**Arabidopsis thaliana Putative receptor-like protein kinase At3g47110 (At3g47110)**

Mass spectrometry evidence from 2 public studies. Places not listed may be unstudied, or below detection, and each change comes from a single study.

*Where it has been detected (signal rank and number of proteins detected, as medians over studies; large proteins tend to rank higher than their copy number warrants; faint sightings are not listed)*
- leaf epidermis	#1500 of 3700 (1 study)
- leaf epidermis (Arabidopsis thaliana with Fusarium graminearum)	#1800 of 3600 (1 study)

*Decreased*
- Arabidopsis thaliana Col-0 plants | nitrogen starvation vs control with nitrogen | 3.2x (n=4)
- Arabidopsis thaliana plants | nitrogen starvation vs control with nitrogen, in atg5 knockout | 3.9x (n=4)
- Arabidopsis thaliana plants | nitrogen starvation vs control with nitrogen, in atg7 knockout | 3.3x (n=4)
- Arabidopsis thaliana plants | nitrogen starvation vs control with nitrogen, in atg8 nine-gene mutant | 3.2x (n=4)